Arabidopsis thaliana At2g44730 – Alcohol dehydrogenase transcription factor Myb/SANT-like family protein

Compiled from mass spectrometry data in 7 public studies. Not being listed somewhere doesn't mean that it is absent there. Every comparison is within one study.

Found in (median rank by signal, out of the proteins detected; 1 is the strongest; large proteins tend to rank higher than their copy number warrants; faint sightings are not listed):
embryo	no. 1300 of 1900 (1 study)
seed	no. 2700 of 7800 (1 study)

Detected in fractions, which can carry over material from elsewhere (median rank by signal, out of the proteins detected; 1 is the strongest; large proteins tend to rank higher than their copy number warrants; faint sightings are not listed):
seed, polysomes	no. 1500 of 5300 (1 study)

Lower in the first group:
lhy cca1 mutant vs wild type, both at 15 min twilight [rosettes of Arabidopsis thaliana Col-0 plants grown in 12 h light/12 h dark]: quantified only in wt 15 min (n=4)
imbibed (48 h) vs freshly harvested seeds, polysomal fraction [seeds of Arabidopsis thaliana accession Col-0]: 2.8-fold (n=3)

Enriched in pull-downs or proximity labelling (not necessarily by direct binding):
TRB1-GFP pull-down vs EDS1-GFP background control [anti-GFP pull-downs from nuclei-enriched extracts of leaves of transgenic Arabidopsis thaliana plants]: 3.4-fold (n=3)
TRB3-GFP pull-down vs EDS1-GFP background control [anti-GFP pull-downs from nuclei-enriched extracts of leaves of transgenic Arabidopsis thaliana plants]: 2.8-fold (n=3)
YFP-RH3 pull-down vs untransformed control, Pst DC3000 (HopZ1a) inoculated [anti-GFP pull-downs from leaves of adult Arabidopsis thaliana plants inoculated with Pseudomonas syringae pv. tomato DC3000 (HopZ1a)]: quantified only in RH3 HopZ1a (n=3)
CHR4 pull-down vs YFP alone [GFP-trap pull-downs from nuclei of Arabidopsis thaliana shoot tissue]: 7-fold (n=3)